# SPCC1223.01, E3 ubiquitin-protein ligase hel2 in Schizosaccharomyces pombe [Q76PD2]

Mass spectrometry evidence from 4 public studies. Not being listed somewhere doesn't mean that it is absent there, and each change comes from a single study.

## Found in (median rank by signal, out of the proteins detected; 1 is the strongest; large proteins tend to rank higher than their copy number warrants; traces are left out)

  cultured cells  no. 1400 of 3600 (1 study)

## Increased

  thiamine (3 h, slp1 repression) vs no thiamine (3 h) [fission yeast p41-nmt1:slp1 cells grown in EMM]: 2.1x (n=4)
  thiamine (4 h, slp1 repression) vs 0 h [fission yeast p41-nmt1:slp1 cells grown in EMM]: 2.1x (n=4)
  thiamine (5 h, slp1 repression) vs 0 h [fission yeast p41-nmt1:slp1 cells grown in EMM]: 1.8x (n=4)
  thiamine (6 h, slp1 repression) vs 0 h [fission yeast p41-nmt1:slp1 cells grown in EMM]: 2.2x (n=4)

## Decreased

  phosphate-free medium for 8 h vs before starvation [Schizosaccharomyces pombe whole-cell lysates]: 1.4x
  phosphate-free medium for 12 h vs before starvation [Schizosaccharomyces pombe whole-cell lysates]: 1.4x
  phosphate-free medium for 24 h vs before starvation [Schizosaccharomyces pombe whole-cell lysates]: 1.5x
  phosphate starvation for 12 h vs phosphate-replete medium [culture medium of Schizosaccharomyces pombe cells grown in defined synthetic medium for 12 h]: 1.5x (n=3)